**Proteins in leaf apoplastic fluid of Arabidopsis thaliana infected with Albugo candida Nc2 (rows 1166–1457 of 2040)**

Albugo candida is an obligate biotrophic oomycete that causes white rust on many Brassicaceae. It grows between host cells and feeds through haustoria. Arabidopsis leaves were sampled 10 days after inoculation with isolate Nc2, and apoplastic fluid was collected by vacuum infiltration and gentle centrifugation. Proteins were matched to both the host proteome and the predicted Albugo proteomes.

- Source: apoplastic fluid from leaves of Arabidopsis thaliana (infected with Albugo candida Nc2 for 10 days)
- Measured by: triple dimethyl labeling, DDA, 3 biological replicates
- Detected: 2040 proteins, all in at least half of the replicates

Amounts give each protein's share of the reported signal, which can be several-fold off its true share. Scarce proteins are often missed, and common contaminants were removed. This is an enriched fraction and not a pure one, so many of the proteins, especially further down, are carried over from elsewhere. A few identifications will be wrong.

unnamed protein product (CCI46443.1) from Albugo candida: 18 ppm; Large ribosomal subunit protein uL13c (RPL13): 18 ppm; Fumarate hydratase 2 (FUM2): 18 ppm; Chlorophyll a-b binding protein 2.1, chloroplastic (LHCB2.1/LHCB2.2/LHCB2.4): 18 ppm; ATP-citrate synthase beta chain protein 2 (ACLB-2): 18 ppm; ATP synthase subunit beta-1, mitochondrial (At5g08670/At5g08690/At5g08680): 18 ppm; Eukaryotic translation initiation factor 5A-2 (ELF5A-2): 18 ppm; unnamed protein product (CCI41170.1) from Albugo candida: 18 ppm; Beta-glucosidase (F13I12.50): 18 ppm; Probable voltage-gated potassium channel subunit beta (KAB1): 18 ppm; Cysteine protease RD19A (RD19A): 18 ppm; Proteasome subunit beta type-2-A (PBD1): 18 ppm; UDP-sulfoquinovose synthase, chloroplastic (SQD1): 18 ppm; N-carbamoylputrescine amidase (CPA): 18 ppm; Thiocyanate methyltransferase 1 (HOL1): 18 ppm; Non-classical arabinogalactan protein 31 (AGP31): 18 ppm; BURP domain protein RD22 (RD22): 18 ppm; unnamed protein product (CCI42667.1) from Albugo candida: 18 ppm; Large ribosomal subunit protein uL11c (RPL11): 18 ppm; Large ribosomal subunit protein uL6z/uL6y (RPL9B): 18 ppm; Stress up-regulated Nod 19 protein (At5g61820): 18 ppm; Large ribosomal subunit protein eL18x (RPL18C): 18 ppm; unnamed pr (AlNc14C9G1197) from Albugo candida: 18 ppm; Calreticulin-3 (CRT3): 18 ppm; unnamed protein product (CCI46123.1) from Albugo candida: 17 ppm; Uncharacterized protein At2g34510 (At2g34510): 17 ppm; ADP,ATP carrier protein 1, mitochondrial (AAC1): 17 ppm; Beta-amylase 2, chloroplastic (BAM2): 17 ppm.
AT4g10280/F24G24_80 (F24G24.80): 17 ppm; Hyperosmolality-gated Ca2+ permeable channel 3.1 (OSCA3.1): 17 ppm; ADP-ribosylation factor 2-A (ARF2-A/ARF1/ARF2-B): 17 ppm; unnamed protein product (CCI45704.1) from Albugo candida: 17 ppm; unnamed protein product (CCI42892.1) from Albugo candida: 17 ppm; Large ribosomal subunit protein eL14y (RPL14B): 17 ppm; Eukaryotic aspartyl protease family protein (At1g05840): 17 ppm; Large ribosomal subunit protein uL24z (RPL26A): 17 ppm; GDSL esterase/lipase At5g45670 (At5g45670): 17 ppm; Deaminated glutathione amidase, chloroplastic/cytosolic (NLP2): 17 ppm; Probable inactive beta-glucosidase 25 (BGLU25): 17 ppm; Aspartic proteinase NANA, chloroplast (NANA): 17 ppm; Small ribosomal subunit protein eS4z (RPS4A/RPS4D/RPS4B): 17 ppm; Probable aldo-keto reductase 4 (At1g60710/At1g60730): 17 ppm; Stearoyl-[acyl-carrier-protein] 9-desaturase 7, chloroplastic (FAB2): 17 ppm; Thylakoid lumenal protein TL20.3, chloroplastic (TL20.3): 17 ppm; Leucine--tRNA ligase, chloroplastic/mitochondrial (EMB2369): 17 ppm; unnamed protein product (CCI11474.1) from Albugo candida: 17 ppm; Photosystem II CP47 reaction center protein (psbB): 17 ppm; Cysteine protease XCP1 (XCP1): 17 ppm; Probable xyloglucan endotransglucosylase/hydrolase protein 11 (XTH11): 17 ppm; unnamed protein product (CCI42492.1) from Albugo candida: 16 ppm; LysM domain-containing GPI-anchored protein 3 (LYM3): 16 ppm; Heat shock 70 kDa protein 15 (HSP70-15/HSP70-14): 16 ppm; unnamed protein product (CCI10176.1) from Albugo candida: 16 ppm; Ribonuclease TUDOR 2 (TSN2): 16 ppm; GDSL esterase/lipase At2g04570 (At2g04570): 16 ppm; Polyadenylate-binding protein RBP45A (RBP45A): 16 ppm.
Acetyl-CoA acetyltransferase 2 (ACCT2): 16 ppm; Pyruvate dehydrogenase E1 component subunit alpha-3, chloroplastic (PDH-E1 ALPHA): 16 ppm; Large ribosomal subunit protein uL30y (RPL7B): 16 ppm; Acyl-coenzyme A oxidase 3, peroxisomal (ACX3): 16 ppm; Stress-response A/B barrel domain-containing protein At5g22580 (At5g22580): 16 ppm; Succinate--CoA ligase [ADP-forming] subunit alpha-1, mitochondrial (At5g08300/At5g23250): 16 ppm; V-type proton ATPase subunit D (VHA-D): 16 ppm; unnamed protein product (CCI47444.1) from Albugo candida: 16 ppm; Probable cinnamyl alcohol dehydrogenase 9 (CAD9): 16 ppm; Enoyl-CoA hydratase 2, peroxisomal (ECH2): 16 ppm; 50S ribosomal protein L34 (At1g29040): 16 ppm; Peroxidase 49 (PER49): 16 ppm; 14-3-3-like protein GF14 upsilon (GRF5): 15 ppm; At5g19860 (At5g19860): 15 ppm; Protein BOLA4, chloroplastic/mitochondrial (BOLA4): 15 ppm; UDP-glycosyltransferase 74D1 (UGT74D1): 15 ppm; Probable receptor-like protein kinase At2g23200 (At2g23200): 15 ppm; 2-oxoadipate dioxygenase/decarboxylase, chloroplastic (At1g07040): 15 ppm; Photosystem II D2 protein (psbD): 15 ppm; Pyridoxal 5'-phosphate synthase subunit PDX1.3 (PDX13): 15 ppm; Vesicle-associated membrane protein 711 (VAMP711): 15 ppm; Formate--tetrahydrofolate ligase (THFS): 15 ppm; Thylakoid lumenal 15.0 kDa protein 2, chloroplastic (At5g52970): 15 ppm; Pyridoxine/pyridoxamine 5'-phosphate oxidase 1, chloroplastic (PPOX1): 15 ppm; unnamed protein product (CCI41974.1) from Albugo candida: 15 ppm; 6-phosphogluconate dehydrogenase, decarboxylating 2 (PGD2): 15 ppm; Chaperonin 60 subunit beta 2, chloroplastic (CPN60B2): 15 ppm; Metallopeptidase M24 family protein (At4g29490): 15 ppm.
Electron transfer flavoprotein subunit beta, mitochondrial (ETFB): 15 ppm; Large ribosomal subunit protein eL34y (RPL34B): 14 ppm; Phosphoglucosamine mutase family protein (At5g17530): 14 ppm; unnamed protein product (CCI43568.1) from Albugo candida: 14 ppm; Probable cysteine protease RD21B (RD21B): 14 ppm; Coiled-coil protein (At5g11500): 14 ppm; Leucine-rich repeat (LRR) family protein (At2g19780): 14 ppm; UDP-glucuronic acid decarboxylase 3 (UXS3/UXS5/UXS6): 14 ppm; Profilin-3 (PRF3/PRF5): 14 ppm; Glucan endo-1,3-beta-glucosidase 12 (At4g29360): 14 ppm; Copper transport protein CCH (CCH): 14 ppm; Probable enoyl-CoA hydratase 1, peroxisomal (ECHIA): 14 ppm; Glutathione synthetase, chloroplastic (GSH2): 14 ppm; 4-hydroxy-tetrahydrodipicolinate reductase 1, chloroplastic (DAPB1): 14 ppm; Endo-1,4-beta-xylanase 4 (XYN4): 14 ppm; Methionine aminopeptidase 1A (MAP1A): 14 ppm; 26S proteasome non-ATPase regulatory subunit 2 homolog A (RPN1A): 14 ppm; Malate dehydrogenase 1, peroxisomal (PMDH1): 14 ppm; unnamed protein product (CCI45167.1) from Albugo candida: 14 ppm; Isopentenyl-diphosphate Delta-isomerase I, chloroplastic (IPP1): 14 ppm; Small ribosomal subunit protein eS1z (RPS3AA): 14 ppm; unnamed protein product (CCI41834.1) from Albugo candida: 14 ppm; unnamed protein product (CCI41701.1) from Albugo candida: 14 ppm; 14-3-3-like protein G-BOX factor 14 kappa (GRF8): 14 ppm; Threonine--tRNA ligase, mitochondrial 1 (THRRS): 14 ppm; Polyadenylate-binding protein 8 (PAB8): 14 ppm; GTPbinding (AlNc14C187G8354) from Albugo candida: 14 ppm; Small ribosomal subunit protein uS10z/uS10x (RPS20A): 14 ppm.
Glyoxylate/succinic semialdehyde reductase 1 (GLYR1): 13 ppm; Purple acid phosphatase 4 (PAP4): 13 ppm; Peptidyl-prolyl cis-trans isomerase FKBP62 (FKBP62): 13 ppm; NAP1-related protein 1 (NRP1): 13 ppm; Transferring glycosyl group transferase (At3g23760): 13 ppm; GPI-anchored protein (At3g18050): 13 ppm; Secondary thiamine-phosphate synthase enzyme (T22I11.11): 13 ppm; Soluble inorganic pyrophosphatase 1 (PPA1/PPA5): 13 ppm; Photosystem II CP43 reaction center protein (psbC): 13 ppm; Ricin B-like lectin EULS3 (EULS3): 13 ppm; Xyloglucan endotransglucosylase/hydrolase protein 31 (XTH31): 13 ppm; Probable gamma-glutamyl hydrolase 3 (GGH3): 13 ppm; Mitogen-activated protein kinase 6 (MPK6): 13 ppm; Peroxynitrite isomerase Rv2717c (At1g79260): 13 ppm; At3g52500 (F22O6_120): 13 ppm; Protein EXORDIUM (EXO): 13 ppm; Spermidine synthase 1 (SPDSYN1): 13 ppm; Rhamnogalacturonan endolyase (T22A6.260): 13 ppm; Ubiquitin C-terminal hydrolase 13 (UBP13): 13 ppm; Gamma-glutamyl peptidase 1 (GGP1): 13 ppm; Cystathionine gamma-synthase 1, chloroplastic (CGS1): 13 ppm; Omega-amidase, chloroplastic (NLP3): 13 ppm; Leucine-rich repeat protein 1 (LRR1): 13 ppm; Expansin-A15 (EXPA15): 13 ppm; Fatty-acid-binding protein 3, chloroplastic (FAP3): 13 ppm; Protein MANNAN SYNTHESIS-RELATED 2 (MSR2): 13 ppm; unnamed protein product (CCI41814.1) from Albugo candida: 13 ppm; Cytochrome f (petA): 13 ppm.
Ferritin-4, chloroplastic (FER4): 12 ppm; UDP-D-apiose/UDP-D-xylose synthase 2 (AXS2): 12 ppm; Cysteine proteinase inhibitor 6 (CYS6): 12 ppm; Small ribosomal subunit protein eS8z (RPS8A): 12 ppm; Probable pectinesterase/pectinesterase inhibitor 32 (PME32): 12 ppm; Molybdenum cofactor sulfurase family protein (T19K24.17): 12 ppm; AT3g56060/F18O21_20 (At3g56060): 12 ppm; Polyprotein of EF-Ts, chloroplastic (PETs): 12 ppm; THO complex subunit 4B (ALY2): 12 ppm; Chlorophyll a-b binding protein CP26, chloroplastic (LHCB5): 12 ppm; L-ascorbate oxidase (At4g39830): 12 ppm; UMP-CMP kinase 3 (UMK3): 12 ppm; EP1-like glycoprotein 4 (At1g78860): 12 ppm; Thioredoxin M3, chloroplastic (GAT1): 12 ppm; At1g20030 (At1g20030): 12 ppm; U2 small nuclear ribonucleoprotein A' (U2A'): 12 ppm; Ubiquitin-conjugating enzyme E2 variant 1C (UEV1C): 12 ppm; unnamed protein product (CCI49928.1) from Albugo candida: 12 ppm; Aluminum induced protein with YGL and LRDR motifs (AILP1): 12 ppm; unnamed protein product (CCI10330.1) from Albugo candida: 12 ppm; unnamed protein product (CCI41663.1) from Albugo candida: 12 ppm; Tropinone reductase homolog At2g29340 (At2g29340): 12 ppm; At1g56580/F25P12_18 (SVB): 12 ppm; Pre-mRNA-processing factor 19 homolog 1 (PRP19A): 12 ppm; Coatomer subunit gamma (At4g34450): 12 ppm; Long chain acyl-CoA synthetase 4 (LACS4): 12 ppm; Protein DJ-1 homolog D (DJ1D): 12 ppm; Ras-related protein RABC1 (RABC1/RABC2A): 12 ppm.
Thioredoxin-like 3-1, chloroplastic (WCRKC1): 12 ppm; Branched-chain-amino-acid aminotransferase 5, chloroplastic (BCAT5): 12 ppm; Small ribosomal subunit protein uS13z/uS13y/uS13x (RPS18A): 12 ppm; 4-coumarate--CoA ligase-like 7 (4CLL7): 12 ppm; Serine carboxypeptidase-like 31 (SCPL31): 12 ppm; Large ribosomal subunit protein uL2z (RPL8A): 12 ppm; unnamed protein product (CCI45269.1) from Albugo candida: 12 ppm; Calcium-binding EF-hand family protein (At4g38810): 11 ppm; Calcium-binding EF hand family protein (At1g20760): 11 ppm; Aldose 1-epimerase (At3g17940): 11 ppm; Peroxidase 32 (PER32): 11 ppm; Glucan endo-1,3-beta-D-glucosidase (T11I18.12): 11 ppm; Large ribosomal subunit protein uL4c (RPL4): 11 ppm; Ribosomal protein S5/Elongation factor G/III/V family protein (At3g12915): 11 ppm; Probable calcium-binding protein CML20 (CML20): 11 ppm; Glycerol-3-phosphate acyltransferase, chloroplastic (ATS1): 11 ppm; Phosphoinositide phospholipase C 2 (PLC2): 11 ppm; Vegetative storage protein 1 (VSP1): 11 ppm; Large ribosomal subunit protein eL21x/eL21w (RPL21E/RPL21A): 11 ppm; Protein trichome birefringence-like 45 (TBL45): 11 ppm; Probable calcium-binding protein CML14 (CML14): 11 ppm; Calcium-dependent lipid-binding protein (CLB): 11 ppm; unnamed protein product (CCI42122.1) from Albugo candida: 11 ppm; Acetate/butyrate--CoA ligase AAE7, peroxisomal (AAE7): 11 ppm; Cytochrome b5 isoform A (CB5-A): 11 ppm; Pectinesterase/pectinesterase inhibitor 18 (PME18): 11 ppm; Translation initiation factor IF3-2, chloroplastic (IF3-2/IF3-4): 11 ppm; Biotin carboxylase, chloroplastic (CAC2): 11 ppm.
Glucose-6-phosphate 1-epimerase (F9D16.200): 11 ppm; Eukaryotic aspartyl protease family protein (F15E12.7): 11 ppm; NAD(P)-binding Rossmann-fold superfamily protein (At2g33590): 11 ppm; Vesicle-associated membrane protein 713 (VAMP713): 11 ppm; Small ribosomal subunit protein uS15y (RPS13B/RPS13A): 11 ppm; V-type proton ATPase subunit a3 (VHA-a3/VHA-a2): 11 ppm; Small ribosomal subunit protein uS4z (RPS9B): 11 ppm; 4-alpha-glucanotransferase DPE2 (DPE2): 11 ppm; Protein DJ-1 homolog A (DJ1A): 11 ppm; Urease (URE): 11 ppm; 2-nitropropane dioxygenase-like protein (At5g64250): 11 ppm; Early nodulin-like protein 13 (ENODL13): 11 ppm; Elongation factor 1-beta 2 (At5g19510): 11 ppm; Nuclear transport factor 2 (NTF2) family protein with RNA binding (RRM-RBD-RNP motifs) domain-containing protein (At5g43960): 11 ppm; Nucleosome assembly protein 1;2 (NAP1;2): 11 ppm; Heat shock 70 kDa protein 9, mitochondrial (HSP70-9): 11 ppm; Chaperonin CPN60-like 1, mitochondrial (At2g33210): 11 ppm; Protein EXORDIUM-like 1 (EXL1): 11 ppm; 4-hydroxyphenylpyruvate dioxygenase (HPD): 11 ppm; 40S riboso (AlNc14C160G7752) from Albugo candida: 11 ppm; S-adenosylmethionine synthase 3 (METK3): 11 ppm; pFDCC methylesterase MES16 (MES16): 11 ppm; Beta-galactosidase 5 (BGAL5): 11 ppm; Copper transport protein ATX1 (ATX1): 11 ppm; Methionine aminopeptidase 1B, chloroplastic (MAP1B): 11 ppm; unnamed protein product (CCI46078.1) from Albugo candida: 11 ppm; Glucan endo-1,3-beta-glucosidase 3 (At2g01630): 11 ppm; unnamed protein product (CCI45523.1) from Albugo candida: 11 ppm.
Chitin elicitor receptor kinase 1 (CERK1): 11 ppm; Patellin-3 (PATL3): 11 ppm; Nudix hydrolase 14, chloroplastic (NUDT14): 11 ppm; unnamed protein product (CCI44157.1) from Albugo candida: 10 ppm; Probable aquaporin PIP1-4 (PIP1.4): 10 ppm; Large ribosomal subunit protein uL23y (RPL23AB/RPL23AA): 10 ppm; Glutathione S-transferase L1 (GSTL1): 10 ppm; Photosystem I reaction center subunit VI-1, chloroplastic (PSAH1/PSAH2): 10 ppm; Methionine aminopeptidase 2B (MAP2B/MAP2A): 10 ppm; Alpha/beta-Hydrolases superfamily protein (F1P2.140): 10 ppm; unnamed protein product (CCI50591.1) from Albugo candida: 10 ppm; Monocopper oxidase-like protein SKS2 (SKS2): 10 ppm; Eukaryotic translation initiation factor 3 subunit J (F15E12.10): 10 ppm; unnamed protein product (CCI50813.1) from Albugo candida: 10 ppm; Thioredoxin H2 (TRX2): 10 ppm; PLAT domain-containing protein 2 (PLAT2): 10 ppm; Probable pectate lyase 8 (At3g07010): 10 ppm; Ribulose-phosphate 3-epimerase (F9N12.9): 10 ppm; unnamed protein product (CCI46025.1) from Albugo candida: 10 ppm; Co-chaperone protein p23-1 (P23-1): 10 ppm; Alpha/beta-Hydrolases superfamily protein (At5g20060): 10 ppm; unnamed protein product (CCI49313.1) from Albugo candida: 10 ppm; Alcohol dehydrogenase class-3 (ADH2): 10 ppm; unnamed protein product (CCI50674.1) from Albugo candida: 10 ppm; Fasciclin-like arabinogalactan protein 4 (FLA4): 10 ppm; Probable amidase At4g34880 (At4g34880): 10 ppm; Protein EARLY-RESPONSIVE TO DEHYDRATION 7, chloroplastic (ERD7): 10 ppm; Mannosyl-oligosaccharide 1,2-alpha-mannosidase MNS2 (MNS2): 10 ppm.
Peroxisomal fatty acid beta-oxidation multifunctional protein MFP2 (MFP2): 10 ppm; Cytosolic calcium-binding protein 2 (CCaP2): 10 ppm; Single-stranded DNA-binding protein WHY3, chloroplastic (WHY3): 10 ppm; Glutamine synthetase cytosolic isozyme 1-1 (GLN1-1): 10 ppm; hypothetica (AlNc14C43G3593) from Albugo candida: 9.9 ppm; Aspartate aminotransferase, mitochondrial (ASP1): 9.8 ppm; Argininosuccinate lyase, chloroplastic (At5g10920): 9.8 ppm; histone H (AlNc14C107G6255) from Albugo candida: 9.7 ppm; Subtilisin-like protease SBT3.3 (SBT3.3): 9.7 ppm; RGG repeats nuclear RNA binding protein C (RGGC): 9.7 ppm; Beta-glucosidase 8 (BGLU8): 9.7 ppm; Aquaporin PIP2-7 (PIP2-7): 9.7 ppm; Large ribosomal subunit protein eL32z (RPL32A): 9.7 ppm; 26S proteasome regulatory subunit 6B homolog (RPT3): 9.7 ppm; Expressed protein (At2g30930): 9.6 ppm; Cysteine synthase, mitochondrial (OASC): 9.6 ppm; Prolylcarboxypeptidase-like protein (At5g22860): 9.6 ppm; unnamed protein product (CCI45302.1) from Albugo candida: 9.6 ppm; Major latex protein, putative (At3g26450): 9.6 ppm; F26K24.7 protein (F26K24.7): 9.6 ppm; Pectinesterase inhibitor 12 (PMEI12): 9.5 ppm; Uncharacterized protein (At2g21385): 9.5 ppm; Serine/threonine-protein phosphatase PP1 isozyme 6 (TOPP6): 9.5 ppm; PITH domain-containing protein At3g04780 (At3g04780): 9.5 ppm; Polyketide cyclase / dehydrase and lipid transport protein (At4g01883): 9.5 ppm; ATP synthase gamma chain 1, chloroplastic (ATPC1): 9.5 ppm; Photosystem I reaction center subunit III, chloroplastic (PSAF): 9.5 ppm; Leucine-rich repeat receptor protein kinase HPCA1 (HPCA1): 9.4 ppm.
Small ribosomal subunit protein eS10z (RPS10A/RPS10C): 9.3 ppm; Large ribosomal subunit protein uL22z (RPL17A): 9.3 ppm; V-type proton ATPase subunit B2 (VHA-B2): 9.3 ppm; Photosystem II protein D1 (psbA): 9.2 ppm; 6-phosphogluconate dehydrogenase, decarboxylating 3, chloroplastic (PGD3): 9.2 ppm; PsbP domain-containing protein 3, chloroplastic (PPD3): 9.2 ppm; Damage-control phosphatase At2g17340 (At2g17340): 9.2 ppm; GDSL esterase/lipase At1g09390 (At1g09390): 9.1 ppm; Calvin cycle protein CP12-1, chloroplastic (CP12-1): 9.1 ppm; Aromatic aminotransferase ISS1 (ISS1): 9.1 ppm; Light-inducible protein ATLS1 (F7A7_170): 9.1 ppm; Myrosinase 2 (TGG2): 9 ppm.